== Eicosanoids in tumor-adjacent colon of Pirc rats given naproxen on top of low-dose TP-252 ==

Male Pirc rats, which carry an Apc mutation and develop intestinal tumors, were fed a diet containing low-dose TP-252 (a stabilized form of the omega-3 fatty acid EPA, 1.5% EPA) either alone or with 200 ppm naproxen for 20 weeks. Naproxen is an NSAID that blocks cyclooxygenases 1 and 2. Full-thickness normal-looking colon next to tumors was profiled for oxylipins, so this comparison isolates the added effect of naproxen.

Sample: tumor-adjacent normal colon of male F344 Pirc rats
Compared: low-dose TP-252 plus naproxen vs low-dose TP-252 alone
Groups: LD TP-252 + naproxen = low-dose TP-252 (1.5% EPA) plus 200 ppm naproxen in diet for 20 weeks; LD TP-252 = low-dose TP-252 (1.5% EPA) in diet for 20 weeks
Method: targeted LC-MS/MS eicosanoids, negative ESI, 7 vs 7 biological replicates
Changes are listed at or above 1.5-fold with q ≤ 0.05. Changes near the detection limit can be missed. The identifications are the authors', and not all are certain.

Of 94 compounds tested, none was higher and 6 lower in “LD TP-252 + naproxen” than in “LD TP-252”.

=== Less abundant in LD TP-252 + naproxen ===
PGE1: 6.1x
13,14-Dihydro-15-keto PGD2: 4.7x
13,14-Dihydro-15-keto PGF2alpha: 4.5x

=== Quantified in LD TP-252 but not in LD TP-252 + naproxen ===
Protectin D1 n-3 DPA: 6/7 replicates
6,15-diketo PGF1alpha: 6/7 replicates
Bicyclo PGE1: 6/7 replicates

Six lipids were lower with naproxen and none were higher. Most are cyclooxygenase products: PGE1, the 13,14-dihydro-15-keto metabolites of PGD2 and PGF2alpha, bicyclo PGE1 and 6,15-diketo PGF1alpha. Protectin D1 n-3 DPA, which is not a cyclooxygenase product, was also lower. Bicyclo PGE1, 6,15-diketo PGF1alpha and Protectin D1 n-3 DPA were not detected with naproxen.